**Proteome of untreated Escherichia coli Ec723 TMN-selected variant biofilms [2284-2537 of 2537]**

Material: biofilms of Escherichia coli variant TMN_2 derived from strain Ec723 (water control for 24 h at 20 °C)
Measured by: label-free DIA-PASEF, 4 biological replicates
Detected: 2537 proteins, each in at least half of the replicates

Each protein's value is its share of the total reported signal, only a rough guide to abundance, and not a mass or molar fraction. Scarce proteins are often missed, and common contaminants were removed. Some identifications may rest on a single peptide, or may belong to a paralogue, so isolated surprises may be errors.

| Gene | Share (ppm) | Found in |
| --- | --- | --- |
| yedE | 9.8 | 3/4 |
| inaA | 9.8 | 3/4 |
| topB | 9.8 | 4/4 |
| yjjG | 9.8 | 3/4 |
| proY | 9.8 | 4/4 |
| yihG | 9.7 | 4/4 |
| xerD | 9.6 | 4/4 |
| citX | 9.6 | 4/4 |
| yohD | 9.6 | 3/4 |
| hisQ | 9.4 | 3/4 |
| yhjC | 9.4 | 4/4 |
| maa | 9.4 | 4/4 |
| yfgG | 9.4 | 4/4 |
| mazF | 9.4 | 4/4 |
| ubiJ | 9.4 | 4/4 |
| ybcL | 9.4 | 2/4 |
| mlaE | 9.3 | 3/4 |
| rbsC | 9.1 | 3/4 |
| fliK | 9.1 | 4/4 |
| hyaF | 9.1 | 4/4 |
| hybE | 9.1 | 3/4 |
| lgt | 9.1 | 4/4 |
| ybhR | 9 | 4/4 |
| dinG | 9 | 4/4 |
| dpiB | 9 | 3/4 |
| yphA | 9 | 3/4 |
| entE | 9 | 3/4 |
| prpR | 8.9 | 4/4 |
| caiB | 8.9 | 4/4 |
| otnK | 8.8 | 4/4 |
| eutM | 8.8 | 3/4 |
| arfB | 8.8 | 3/4 |
| yfhH | 8.7 | 3/4 |
| amiC | 8.7 | 3/4 |
| lacZ | 8.7 | 4/4 |
| atoS | 8.7 | 4/4 |
| ydcA | 8.7 | 3/4 |
| fdhD | 8.7 | 4/4 |
| arnD | 8.6 | 3/4 |
| ccmF | 8.6 | 3/4 |
| kdpD | 8.6 | 4/4 |
| malS | 8.5 | 4/4 |
| dusB | 8.5 | 4/4 |
| yegU | 8.4 | 4/4 |
| malX | 8.2 | 3/4 |
| yniB | 8.2 | 3/4 |
| rcdA | 8.1 | 3/4 |
| mntS | 8.1 | 4/4 |
| kgtP | 8.1 | 3/4 |
| lsrA | 8 | 4/4 |
| pspE | 8 | 2/4 |
| sfsA | 8 | 4/4 |
| hycC | 8 | 3/4 |
| ybaE | 8 | 4/4 |
| qseC | 7.9 | 4/4 |
| ftnB | 7.9 | 4/4 |
| evgS | 7.9 | 4/4 |
| yheT | 7.9 | 4/4 |
| ydjI | 7.7 | 4/4 |
| gcl | 7.7 | 4/4 |
| yaeR | 7.6 | 2/4 |
| tdcD | 7.6 | 4/4 |
| ykgG | 7.6 | 4/4 |
| ygjP | 7.6 | 4/4 |
| ydiH | 7.5 | 2/4 |
| ccp | 7.5 | 4/4 |
| ftsW | 7.5 | 4/4 |
| yihU | 7.5 | 3/4 |
| macB | 7.5 | 4/4 |
| pxpA | 7.5 | 2/4 |
| exuT | 7.4 | 4/4 |
| melR | 7.4 | 3/4 |
| betT | 7.4 | 3/4 |
| csrA | 7.4 | 2/4 |
| ygjI | 7.4 | 2/4 |
| cpxP | 7.4 | 3/4 |
| ubiA | 7.3 | 2/4 |
| allB | 7.3 | 3/4 |
| ddpF | 7.3 | 3/4 |
| ypdB | 7.2 | 3/4 |
| phnP | 7.2 | 4/4 |
| guaD | 7.2 | 3/4 |
| fucI | 7.1 | 3/4 |
| ompT | 7 | 4/4 |
| pdeA | 7 | 3/4 |
| cybB | 6.9 | 3/4 |
| hiuH | 6.9 | 3/4 |
| ilvB | 6.8 | 4/4 |
| yhdX | 6.8 | 4/4 |
| ybhA | 6.8 | 4/4 |
| gudP | 6.8 | 3/4 |
| ypeB | 6.7 | 4/4 |
| ddpD | 6.7 | 2/4 |
| yehR | 6.7 | 3/4 |
| rsxE | 6.7 | 2/4 |
| gltS | 6.7 | 3/4 |
| mdtG | 6.7 | 3/4 |
| ftsL | 6.7 | 4/4 |
| polB | 6.7 | 3/4 |
| tabA | 6.6 | 2/4 |
| nuoK | 6.5 | 3/4 |
| aegA | 6.5 | 4/4 |
| relE | 6.5 | 4/4 |
| crfC | 6.5 | 4/4 |
| pdeR | 6.5 | 4/4 |
| entA | 6.4 | 3/4 |
| yegD | 6.3 | 3/4 |
| yfeC | 6.2 | 3/4 |
| yjbB | 6.2 | 2/4 |
| rppH | 6.1 | 3/4 |
| smg | 6 | 3/4 |
| mhpC | 6 | 4/4 |
| cynR | 6 | 4/4 |
| fecE | 6 | 3/4 |
| lapA | 6 | 4/4 |
| zapC | 6 | 4/4 |
| chbF | 5.9 | 3/4 |
| yciC | 5.9 | 2/4 |
| xdhD | 5.9 | 3/4 |
| ypdC | 5.9 | 4/4 |
| ydbH | 5.9 | 4/4 |
| psuG | 5.8 | 4/4 |
| yidE | 5.8 | 4/4 |
| nei | 5.7 | 3/4 |
| ydeN | 5.7 | 3/4 |
| lplT | 5.7 | 4/4 |
| sdhC | 5.7 | 2/4 |
| kch | 5.6 | 3/4 |
| idnO | 5.5 | 3/4 |
| dcuB | 5.5 | 3/4 |
| ubiU | 5.4 | 2/4 |
| hydN | 5.3 | 2/4 |
| yihD | 5.3 | 4/4 |
| sdaB | 5.2 | 2/4 |
| narJ | 5.2 | 3/4 |
| yjbH | 5.1 | 2/4 |
| yccX | 5.1 | 4/4 |
| gudX | 4.9 | 3/4 |
| fliF | 4.9 | 3/4 |
| ybaY | 4.8 | 2/4 |
| coaE | 4.8 | 4/4 |
| tadA | 4.7 | 2/4 |
| bfd | 4.7 | 3/4 |
| otnC | 4.6 | 3/4 |
| mtr | 4.6 | 4/4 |
| nrdE | 4.6 | 3/4 |
| acpH | 4.5 | 2/4 |
| iraP | 4.4 | 3/4 |
| mdtB | 4.4 | 4/4 |
| yneG | 4.3 | 2/4 |
| ybbY | 4.2 | 4/4 |
| ypfG | 4.2 | 3/4 |
| yraN | 4.2 | 2/4 |
| ygcP | 4.2 | 2/4 |
| baeS | 4.1 | 3/4 |
| rbbA | 4 | 3/4 |
| ygcE | 4 | 4/4 |
| flgF | 4 | 3/4 |
| yjbG | 4 | 3/4 |
| gsiC | 4 | 2/4 |
| ampG | 4 | 2/4 |
| menF | 3.9 | 4/4 |
| ynfN | 3.9 | 3/4 |
| ygiD | 3.9 | 3/4 |
| cutA | 3.8 | 3/4 |
| napG | 3.8 | 3/4 |
| yphF | 3.8 | 3/4 |
| yhhT | 3.7 | 3/4 |
| vsr | 3.7 | 3/4 |
| pliG | 3.7 | 2/4 |
| yqiB | 3.7 | 3/4 |
| diaA | 3.7 | 2/4 |
| yeiI | 3.7 | 4/4 |
| fluC | 3.5 | 2/4 |
| ynfM | 3.3 | 3/4 |
| yohC | 3.3 | 2/4 |
| stpA | 3.3 | 2/4 |
| yjbQ | 3.2 | 3/4 |
| galP | 3.2 | 2/4 |
| cusB | 3.2 | 2/4 |
| rlmA | 3.2 | 2/4 |
| ypdA | 3.2 | 3/4 |
| malZ | 3.1 | 2/4 |
| recO | 3.1 | 3/4 |
| rimK | 3 | 3/4 |
| dlgD | 3 | 2/4 |
| panF | 2.9 | 2/4 |
| gntT | 2.9 | 2/4 |
| cobS | 2.9 | 2/4 |
| dacD | 2.8 | 2/4 |
| sbmC | 2.8 | 2/4 |
| insL1/insL2/insL3 | 2.8 | 3/4 |
| yihS | 2.7 | 2/4 |
| ybeY | 2.6 | 3/4 |
| mqsA | 2.6 | 3/4 |
| fhuD | 2.5 | 3/4 |
| rhmA | 2.5 | 2/4 |
| entH | 2.5 | 2/4 |
| yccM | 2.5 | 3/4 |
| rsxB | 2.5 | 2/4 |
| agaV | 2.4 | 2/4 |
| dsbD | 2.4 | 4/4 |
| ychO | 2.4 | 3/4 |
| ymgL | 2.4 | 2/4 |
| radD | 2.3 | 2/4 |
| yjcZ | 2.3 | 3/4 |
| alsE | 2.3 | 2/4 |
| hypF | 2.2 | 2/4 |
| tcyN | 2.2 | 2/4 |
| acpS | 2.2 | 2/4 |
| ariR | 2.2 | 2/4 |
| fimC | 2.2 | 2/4 |
| ssuA | 2.2 | 2/4 |
| yadS | 2.1 | 2/4 |
| ybdL | 2.1 | 2/4 |
| ydiN | 2.1 | 2/4 |
| yoaF | 2.1 | 2/4 |
| chbB | 2 | 2/4 |
| yfdG | 2 | 2/4 |
| allC | 2 | 2/4 |
| fdnH | 1.9 | 2/4 |
| feaB | 1.9 | 2/4 |
| yobD | 1.9 | 2/4 |
| ssuD | 1.8 | 2/4 |
| yggC | 1.8 | 2/4 |
| marR | 1.8 | 2/4 |
| ynbE | 1.7 | 2/4 |
| holD | 1.6 | 2/4 |
| bssR | 1.6 | 2/4 |
| yajR | 1.5 | 2/4 |
| uspD | 1.5 | 2/4 |
| caiF | 1.5 | 2/4 |
| sgrR | 1.4 | 2/4 |
| hyaC | 1.3 | 2/4 |
| rlmC | 1.3 | 2/4 |
| yaeP | 1.3 | 3/4 |
| flgC | 1.2 | 2/4 |
| uspB | 1.2 | 2/4 |
| dgoA | 1 | 2/4 |
| pgpB | 0.99 | 2/4 |
| dhaR | 0.97 | 2/4 |
| adiA | 0.94 | 2/4 |
| btsS | 0.87 | 2/4 |
| soxR | 0.85 | 2/4 |
| bolA | 0.81 | 2/4 |
| yfbV | 0.71 | 2/4 |
| yhhM | 0.7 | 2/4 |
| setB | 0.69 | 2/4 |
| sgcX | 0.68 | 2/4 |
| rsmJ | 0.67 | 2/4 |
| cho | 0.64 | 2/4 |
| yidD | 0.53 | 2/4 |
| yieL | 0.49 | 2/4 |
| hybB | 0.27 | 2/4 |